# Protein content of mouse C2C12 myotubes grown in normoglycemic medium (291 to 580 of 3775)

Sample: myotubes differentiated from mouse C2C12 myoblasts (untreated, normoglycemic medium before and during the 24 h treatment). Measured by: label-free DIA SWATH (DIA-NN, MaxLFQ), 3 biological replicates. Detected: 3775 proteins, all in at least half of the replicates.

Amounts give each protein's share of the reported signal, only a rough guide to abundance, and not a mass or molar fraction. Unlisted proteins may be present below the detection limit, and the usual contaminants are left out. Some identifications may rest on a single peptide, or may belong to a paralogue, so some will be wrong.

symbol	protein	share (%)
Snd1	Staphylococcal nuclease domain-containing protein 1	0.067
Npm1	Nucleophosmin	0.067
Ddost	Dolichyl-diphosphooligosaccharide--protein glycosyltransferase 48 kDa subunit	0.067
Acaa2	3-ketoacyl-CoA thiolase, mitochondrial	0.067
Rpl27	Large ribosomal subunit protein eL27	0.066
Keap1	Kelch-like ECH-associated protein 1	0.066
Rpl36	Large ribosomal subunit protein eL36	0.066
Capn2	Calpain-2 catalytic subunit	0.066
Capzb	F-actin-capping protein subunit beta	0.066
Dstn	Destrin	0.066
Idh2	Isocitrate dehydrogenase [NADP], mitochondrial	0.066
Actn4	Alpha-actinin-4	0.066
Glud1	Glutamate dehydrogenase 1, mitochondrial	0.066
Eif3c	Eukaryotic translation initiation factor 3 subunit C	0.066
Grhpr	Glyoxylate reductase/hydroxypyruvate reductase	0.065
Psmb1	Proteasome subunit beta type-1	0.065
Pgd	6-phosphogluconate dehydrogenase, decarboxylating	0.065
Capg	Macrophage-capping protein	0.065
Mapre1	Microtubule-associated protein RP/EB family member 1	0.065
Anp32b	Acidic leucine-rich nuclear phosphoprotein 32 family member B	0.065
Cbr2	Carbonyl reductase [NADPH] 2	0.065
Upf2	Regulator of nonsense transcripts 2	0.064
Rpl7	Large ribosomal subunit protein uL30	0.064
Hspa4	Heat shock 70 kDa protein 4	0.064
Fam162a	Protein FAM162A	0.064
Myl4	Myosin light chain 4	0.064
Rad23b	UV excision repair protein RAD23 homolog B	0.064
Psma4	Proteasome subunit alpha type-4	0.064
Prpf8	Pre-mRNA-processing-splicing factor 8	0.063
Itgb1	Integrin beta-1	0.063
Nme1	Nucleoside diphosphate kinase A	0.063
Etfa	Electron transfer flavoprotein subunit alpha, mitochondrial	0.063
Dld	Dihydrolipoyl dehydrogenase, mitochondrial	0.063
Ppp2r1a	Serine/threonine-protein phosphatase 2A 65 kDa regulatory subunit A alpha isoform	0.063
Tubb2b	Tubulin beta-2B chain	0.063
Tubb2a	Tubulin beta-2A chain	0.063
Copa	Coatomer subunit alpha	0.062
Ssr1	Translocon-associated protein subunit alpha	0.062
Gnb2	Guanine nucleotide-binding protein G(I)/G(S)/G(T) subunit beta-2	0.062
Rnh1	Ribonuclease inhibitor	0.062
Fus	RNA-binding protein FUS	0.061
Cdc42	Cell division control protein 42 homolog	0.061
Cct7	T-complex protein 1 subunit eta	0.061
Rps29	Small ribosomal subunit protein uS14	0.061
Myl1	Myosin light chain 1/3, skeletal muscle isoform	0.061
Stat1	Signal transducer and activator of transcription 1	0.061
Glrx	Glutaredoxin-1	0.061
Eif2s3x	Eukaryotic translation initiation factor 2 subunit 3, X-linked	0.061
Hmgcl	Hydroxymethylglutaryl-CoA lyase, mitochondrial	0.061
Ddx58		0.061
Rpl8	Large ribosomal subunit protein uL2	0.06
Rpl18	Large ribosomal subunit protein eL18	0.06
Fbl	rRNA 2'-O-methyltransferase fibrillarin	0.06
Fh	Fumarate hydratase, mitochondrial	0.06
Dync1h1	Cytoplasmic dynein 1 heavy chain 1	0.06
Rpl6	Large ribosomal subunit protein eL6	0.06
Txndc17	Thioredoxin domain-containing protein 17	0.06
Acadl	Long-chain specific acyl-CoA dehydrogenase, mitochondrial	0.06
Clic4	Chloride intracellular channel protein 4	0.059
Psma1	Proteasome subunit alpha type-1	0.059
Eif2s1	Eukaryotic translation initiation factor 2 subunit 1	0.059
Syncrip	Heterogeneous nuclear ribonucleoprotein Q	0.059
Pls3	Plastin-3	0.059
Cycs	Cytochrome c, somatic	0.058
Anxa7	Annexin A7	0.058
Fabp5	Fatty acid-binding protein 5	0.058
Hnrnpf	Heterogeneous nuclear ribonucleoprotein F	0.058
Acot7	Cytosolic acyl coenzyme A thioester hydrolase	0.058
Snrpd3	Small nuclear ribonucleoprotein Sm D3	0.058
Etfb	Electron transfer flavoprotein subunit beta	0.058
Cavin1	Caveolae-associated protein 1	0.058
Cyc1	Cytochrome c1, heme protein, mitochondrial	0.058
Snu13	NHP2-like protein 1	0.057
Anpep	Aminopeptidase N	0.057
Lasp1	LIM and SH3 domain protein 1	0.057
Tubal3	Tubulin alpha chain-like 3	0.057
Capza2	F-actin-capping protein subunit alpha-2	0.057
Pdlim4	PDZ and LIM domain protein 4	0.057
Arf4	ADP-ribosylation factor 4	0.057
Pdhb	Pyruvate dehydrogenase E1 component subunit beta, mitochondrial	0.057
Vwa5a	von Willebrand factor A domain-containing protein 5A	0.056
Hadha	Trifunctional enzyme subunit alpha, mitochondrial	0.056
Atic	Bifunctional purine biosynthesis protein ATIC	0.056
Txnl1	Thioredoxin-like protein 1	0.055
Phb2	Prohibitin-2	0.055
Ckap4	Cytoskeleton-associated protein 4	0.055
Ndufa4	Cytochrome c oxidase subunit NDUFA4	0.055
Arpc3	Actin-related protein 2/3 complex subunit 3	0.055
Cotl1	Coactosin-like protein	0.055
Eif4b	Eukaryotic translation initiation factor 4B	0.055
Cmpk1	UMP-CMP kinase	0.055
Naca		0.055
Vps29	Vacuolar protein sorting-associated protein 29	0.054
P4ha2	Prolyl 4-hydroxylase subunit alpha-2	0.054
Rap1gds1	Rap1 GTPase-GDP dissociation stimulator 1	0.054
Hnrnpa0	Heterogeneous nuclear ribonucleoprotein A0	0.054
Dlat	Dihydrolipoyllysine-residue acetyltransferase component of pyruvate dehydrogenase complex, mitochondrial	0.054
Eif3a	Eukaryotic translation initiation factor 3 subunit A	0.054
Ptbp1	Polypyrimidine tract-binding protein 1	0.054
Usp5	Ubiquitin carboxyl-terminal hydrolase 5	0.054
Ppid	Peptidyl-prolyl cis-trans isomerase D	0.053
Fkbp3	Peptidyl-prolyl cis-trans isomerase FKBP3	0.053
Ufm1	Ubiquitin-fold modifier 1	0.053
Hadh	Hydroxyacyl-coenzyme A dehydrogenase, mitochondrial	0.053
Shmt2	Serine hydroxymethyltransferase, mitochondrial	0.053
Psat1	Phosphoserine aminotransferase	0.053
Rabl3	Rab-like protein 3	0.053
Rpl23a	Large ribosomal subunit protein uL23	0.053
Palld	Palladin	0.053
Niban2	Protein Niban 2	0.053
Suclg1	Succinate--CoA ligase [ADP/GDP-forming] subunit alpha, mitochondrial	0.053
Rpl13	Large ribosomal subunit protein eL13	0.052
Psmd6	26S proteasome non-ATPase regulatory subunit 6	0.052
Ehd4	EH domain-containing protein 4	0.052
Tardbp	TAR DNA-binding protein 43	0.052
Ephx1	Epoxide hydrolase 1	0.052
Rps5	Small ribosomal subunit protein uS7	0.052
Pdia4	Protein disulfide-isomerase A4	0.052
Btf3l4	Transcription factor BTF3 homolog 4	0.052
Pgls	6-phosphogluconolactonase	0.052
Rpl26	Large ribosomal subunit protein uL24	0.052
Dnaja2	DnaJ homolog subfamily A member 2	0.052
Gstp1	Glutathione S-transferase P 1	0.052
Serpinb1a	Leukocyte elastase inhibitor A	0.052
Rars1	Arginine--tRNA ligase, cytoplasmic	0.051
Ddx39b	Spliceosome RNA helicase Ddx39b	0.051
Rsu1	Ras suppressor protein 1	0.051
Rrbp1	Ribosome-binding protein 1	0.05
Rpn2	Dolichyl-diphosphooligosaccharide--protein glycosyltransferase subunit 2	0.05
Septin7	Septin-7	0.05
Acadm	Medium-chain specific acyl-CoA dehydrogenase, mitochondrial	0.05
Psmb4	Proteasome subunit beta type-4	0.05
Ahcy	Adenosylhomocysteinase	0.05
Sod1	Superoxide dismutase [Cu-Zn]	0.05
Ap3b1	AP-3 complex subunit beta-1	0.05
Rpn1	Dolichyl-diphosphooligosaccharide--protein glycosyltransferase subunit 1	0.05
Map4	Microtubule-associated protein 4	0.05
Rpl17	Large ribosomal subunit protein uL22	0.05
Myh1	Myosin-1	0.05
Tmem167a	Protein kish-A	0.05
Pcna	Proliferating cell nuclear antigen	0.05
Kdm1a	Lysine-specific histone demethylase 1A	0.049
Psma2	Proteasome subunit alpha type-2	0.049
Khsrp	Far upstream element-binding protein 2	0.049
Tppp3	Tubulin polymerization-promoting protein family member 3	0.049
Prep	Prolyl endopeptidase	0.049
S100a13	Protein S100-A13	0.049
Hmox2	Heme oxygenase 2	0.049
Sdha	Succinate dehydrogenase [ubiquinone] flavoprotein subunit, mitochondrial	0.049
Rab24	Ras-related protein Rab-24	0.049
Rps24	Small ribosomal subunit protein eS24	0.049
Sh3bgrl	Adapter Sh3bgrl	0.049
Fkbp10	Peptidyl-prolyl cis-trans isomerase FKBP10	0.049
Rpl7a	Large ribosomal subunit protein eL8	0.048
Psmb6	Proteasome subunit beta type-6	0.048
Atp5mg	ATP synthase F(0) complex subunit g, mitochondrial	0.048
Akr1a1	Aldo-keto reductase family 1 member A1	0.048
Coro1b	Coronin-1B	0.048
Psmc2	26S proteasome regulatory subunit 7	0.048
Hyou1	Hypoxia up-regulated protein 1	0.048
Rpl13a	Large ribosomal subunit protein uL13	0.048
Slc25a11	Mitochondrial 2-oxoglutarate/malate carrier protein	0.048
Nedd8	Ubiquitin-like protein NEDD8	0.048
Rpl39	Large ribosomal subunit protein eL39	0.047
Gnb1	Guanine nucleotide-binding protein G(I)/G(S)/G(T) subunit beta-1	0.047
Ssr4	Translocon-associated protein subunit delta	0.047
NARS1		0.047
Sdhb	Succinate dehydrogenase [ubiquinone] iron-sulfur subunit, mitochondrial	0.047
Srm	Spermidine synthase	0.047
Scp2	Sterol carrier protein 2	0.047
Arpc1b	Actin-related protein 2/3 complex subunit 1B	0.047
Get3	ATPase GET3	0.047
Fhl1	Four and a half LIM domains protein 1	0.047
Ckm	Creatine kinase M-type	0.047
Ssrp1	FACT complex subunit SSRP1	0.047
Pgm5	Phosphoglucomutase-like protein 5	0.046
Atp5f1e	ATP synthase F(1) complex subunit epsilon, mitochondrial	0.046
Elavl1	ELAV-like protein 1	0.046
Csrp1	Cysteine and glycine-rich protein 1	0.046
Psmd8	26S proteasome non-ATPase regulatory subunit 8	0.046
Ap2s1	AP-2 complex subunit sigma	0.046
Naxe	NAD(P)H-hydrate epimerase	0.046
Psma6	Proteasome subunit alpha type-6	0.046
Csrp2	Cysteine and glycine-rich protein 2	0.046
Klhl41	Kelch-like protein 41	0.046
Rpl32	Large ribosomal subunit protein eL32	0.046
Vps35	Vacuolar protein sorting-associated protein 35	0.046
Ifit1	Antiviral innate immune response effector IFIT1	0.046
Macroh2a1	Core histone macro-H2A.1	0.046
Ppa1	Inorganic pyrophosphatase	0.046
Ddx5	Probable ATP-dependent RNA helicase DDX5	0.046
Sparc	SPARC	0.046
Actr3	Actin-related protein 3	0.045
Ptgr1	Prostaglandin reductase 1	0.045
Uqcrc1	Cytochrome b-c1 complex subunit 1, mitochondrial	0.045
Hk1	Hexokinase-1	0.045
Aco1	Cytoplasmic aconitate hydratase	0.045
Nap1l1	Nucleosome assembly protein 1-like 1	0.045
Ganab	Neutral alpha-glucosidase AB	0.045
Cox7c	Cytochrome c oxidase subunit 7C, mitochondrial	0.045
Ahsa1	Activator of 90 kDa heat shock protein ATPase homolog 1	0.045
Ca13	Carbonic anhydrase 13	0.045
Rpl18a	Large ribosomal subunit protein eL20	0.045
Hdlbp	Vigilin	0.045
Psma3	Proteasome subunit alpha type-3	0.045
H2-K1		0.045
Sptan1	Spectrin alpha chain, non-erythrocytic 1	0.045
Samhd1	Deoxynucleoside triphosphate triphosphohydrolase SAMHD1	0.045
Bst2	Bone marrow stromal antigen 2	0.045
Snrpd2	Small nuclear ribonucleoprotein Sm D2	0.045
Tor3a	Torsin-3A	0.044
Abi2	Abl interactor 2	0.044
Atp6v1a	V-type proton ATPase catalytic subunit A	0.044
Copb1	Coatomer subunit beta	0.044
Ap2m1	AP-2 complex subunit mu	0.044
Acp1	Low molecular weight phosphotyrosine protein phosphatase	0.044
Ndufs1	NADH-ubiquinone oxidoreductase 75 kDa subunit, mitochondrial	0.044
Kars1	Lysine--tRNA ligase	0.044
Naxd	ATP-dependent (S)-NAD(P)H-hydrate dehydratase	0.044
Pfkl	ATP-dependent 6-phosphofructokinase, liver type	0.044
Pgm1	Phosphoglucomutase-1	0.044
Sec31a	Protein transport protein Sec31A	0.044
Rab11b	Ras-related protein Rab-11B	0.044
Srsf7	Serine/arginine-rich splicing factor 7	0.044
Hmgb1	High mobility group protein B1	0.043
Mtco2	Cytochrome c oxidase subunit 2	0.043
Mars1	Methionine--tRNA ligase, cytoplasmic	0.043
Ybx1	Y-box-binding protein 1	0.043
Skp1	S-phase kinase-associated protein 1	0.043
Psma5	Proteasome subunit alpha type-5	0.043
Rcn1	Reticulocalbin-1	0.043
Dnajb4	DnaJ homolog subfamily B member 4	0.043
Surf4	Surfeit locus protein 4	0.043
Capns1	Calpain small subunit 1	0.043
Dnpep	Aspartyl aminopeptidase	0.043
Mtap	S-methyl-5'-thioadenosine phosphorylase	0.043
Erp44	Endoplasmic reticulum resident protein 44	0.043
Sh3bgrl3	SH3 domain-binding glutamic acid-rich-like protein 3	0.043
Ddx1	ATP-dependent RNA helicase DDX1	0.043
Ap2b1	AP-2 complex subunit beta	0.043
Stt3a	Dolichyl-diphosphooligosaccharide--protein glycosyltransferase subunit STT3A	0.043
Tmem43	Transmembrane protein 43	0.042
Blvrb	Flavin reductase (NADPH)	0.042
Fubp1	Far upstream element-binding protein 1	0.042
Bax	Apoptosis regulator BAX	0.042
Eif6	Eukaryotic translation initiation factor 6	0.042
Pgk2	Phosphoglycerate kinase 2	0.042
Gnai2	Guanine nucleotide-binding protein G(i) subunit alpha-2	0.042
Mvp	Major vault protein	0.042
Txnrd1	Thioredoxin reductase 1, cytoplasmic	0.042
Myo1c	Unconventional myosin-Ic	0.042
Rpl34	Large ribosomal subunit protein eL34	0.042
Psmd2	26S proteasome non-ATPase regulatory subunit 2	0.041
Coro1c	Coronin-1C	0.041
Rcn3	Reticulocalbin-3	0.041
Lap3	Cytosol aminopeptidase	0.041
Nf1	Neurofibromin	0.041
Farsa	Phenylalanine--tRNA ligase alpha subunit	0.041
Rpl14	Large ribosomal subunit protein eL14	0.041
Prdx3	Thioredoxin-dependent peroxide reductase, mitochondrial	0.041
Psmd14	26S proteasome non-ATPase regulatory subunit 14	0.041
Lrp1	Prolow-density lipoprotein receptor-related protein 1	0.041
Etf1	Eukaryotic peptide chain release factor subunit 1	0.041
Sucla2	Succinate--CoA ligase [ADP-forming] subunit beta, mitochondrial	0.041
B2m	Beta-2-microglobulin	0.041
Fxr1	RNA-binding protein FXR1	0.04
Iqgap1	Ras GTPase-activating-like protein IQGAP1	0.04
Map3k20	Mitogen-activated protein kinase kinase kinase 20	0.04
Cox4i1	Cytochrome c oxidase subunit 4 isoform 1, mitochondrial	0.04
Ykt6	Synaptobrevin homolog YKT6	0.04
Tp53bp1	TP53-binding protein 1	0.04
Ywhah	14-3-3 protein eta	0.04
Prkcsh	Glucosidase 2 subunit beta	0.04
Capza1	F-actin-capping protein subunit alpha-1	0.04
Tra2b	Transformer-2 protein homolog beta	0.04
Sars1	Serine--tRNA ligase, cytoplasmic	0.04
Galk1	Galactokinase	0.04
Tmpo		0.04
Plod2	Procollagen-lysine,2-oxoglutarate 5-dioxygenase 2	0.039
Fkbp1a	Peptidyl-prolyl cis-trans isomerase FKBP1A	0.039
Uqcrfs1	Cytochrome b-c1 complex subunit Rieske, mitochondrial	0.039
Csad	Cysteine sulfinic acid decarboxylase	0.039
Ola1	Obg-like ATPase 1	0.039
Psmc1	26S proteasome regulatory subunit 4	0.039
Purb	Transcriptional regulator protein Pur-beta	0.039
Atp5pf	ATP synthase peripheral stalk subunit F6, mitochondrial	0.039
H1-5	Histone H1.5	0.039
Lima1	LIM domain and actin-binding protein 1	0.039
Rpl38	Large ribosomal subunit protein eL38	0.039
Lmnb1	Lamin-B1	0.039